Pseudomonas aeruginosa PA2920, Probable chemotaxis transducer [Q9HZS7]

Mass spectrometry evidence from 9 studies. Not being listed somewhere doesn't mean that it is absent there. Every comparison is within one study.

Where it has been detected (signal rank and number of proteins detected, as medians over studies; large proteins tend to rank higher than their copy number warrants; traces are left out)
cultured cells (Pseudomonas aeruginosa with Pseudomonas phage phiKZ)	#780 of 3300 (1 study)
cultured cells	#1100 of 3000 (6 studies, 310 to 2000)
cultured cells (Pseudomonas aeruginosa with Pseudomonas phage WCHPA-P1)	#1700 of 3400 (1 study)

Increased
carbenicillin (4 h) vs untreated 4 h control [Pseudomonas aeruginosa clinical isolate LESB58 grown in cation-adjusted Mueller-Hinton broth]: 2.2x (n=4)

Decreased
oxaborole-resistant mutant 10 vs wild type [Pseudomonas aeruginosa cultured in LB medium to early stationary phase]: 1.6x (n=4)
oxaborole-resistant mutant 11 vs wild type [Pseudomonas aeruginosa cultured in LB medium to early stationary phase]: 2x (n=4)

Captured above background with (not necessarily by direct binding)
100 µM D3 probe enrichment vs DMSO [streptavidin enrichments of D3 probe-labelled proteins from Pseudomonas aeruginosa PAO1 cells]: 2.5x (n=4)